== Saccharomyces cerevisiae MFB1 Mitochondrial F-box protein MFB1 ==

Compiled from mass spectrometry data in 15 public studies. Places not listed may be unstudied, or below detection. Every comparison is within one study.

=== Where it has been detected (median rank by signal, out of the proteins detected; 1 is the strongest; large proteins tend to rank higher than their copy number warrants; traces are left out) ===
• cultured cells  rank 2400 of 4100 (8 studies, middle half 1900 to 2800)

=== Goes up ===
• rpn4 deletion vs wild type, both untreated, in wild-type Saccharomyces cerevisiae cells grown in SCD medium: 2.2x (n=4)
• prior heat shock vs no heat shock, 1 h glucose starvation, in haploid Saccharomyces cerevisiae cells grown in SCD medium: 1.8x (n=4)

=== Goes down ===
• tunicamycin (4 h) vs untreated, in rpn4 deletion cells, in wild-type Saccharomyces cerevisiae cells grown in SCD medium: 2.8x (n=4)

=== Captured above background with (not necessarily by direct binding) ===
• GFP-Sgt1 pull-down vs GFP alone, at 30 °C, in anti-GFP pull-downs from Saccharomyces cerevisiae cells expressing GFP or GFP-Sgt1: 2.3x (n=4)
• GFP-Sgt1 pull-down vs GFP alone, after heat shock at 42 °C for 30 min, in anti-GFP pull-downs from Saccharomyces cerevisiae cells expressing GFP or GFP-Sgt1: 3.8x (n=4)
• Pex3-TurboID pull-down vs control without TurboID, both with 100 µM biotin for 3 h, in streptavidin pull-downs from Saccharomyces cerevisiae cells overexpressing Pex3 under the TEF1 promoter, grown in YPAD with biotin: quantified only in Pex3-TurboID (n=3)
• DestniID-Odc1 proximity labeling vs empty-vector control, in streptavidin pull-downs of desthiobiotin-labeled proteins from Saccharomyces cerevisiae cells: 150x (n=3)

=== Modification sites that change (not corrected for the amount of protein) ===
• S232 phosphorylation (Q04922): nitrogen starvation vs exponential growth, wild type, in Saccharomyces cerevisiae wild-type cells grown in synthetic dextrose complete medium: 1.5x lower (n=6)
• S319 phosphorylation (Q04922): 8 days of starvation vs exponential growth, both untreated, in Saccharomyces cerevisiae cells grown in SD medium: quantified only in exponential untreated (n=3)
• S319 phosphorylation (Q04922): nitrogen starvation vs exponential growth, wild type, in Saccharomyces cerevisiae wild-type cells grown in synthetic dextrose complete medium: 1.7x lower (n=6)
• S333 phosphorylation (Q04922): rapamycin for 1 h vs untreated, in npr1 deletion cells, in Saccharomyces cerevisiae cells grown in synthetic dextrose complete medium: 1.6x higher (n=3)
• T230 phosphorylation (Q04922): nitrogen starvation vs exponential growth, wild type, in Saccharomyces cerevisiae wild-type cells grown in synthetic dextrose complete medium: 1.6x lower (n=6)
• T265 phosphorylation (Q04922): rapamycin for 1 h vs untreated, in npr1 deletion cells, in Saccharomyces cerevisiae cells grown in synthetic dextrose complete medium: 1.8x higher (n=3)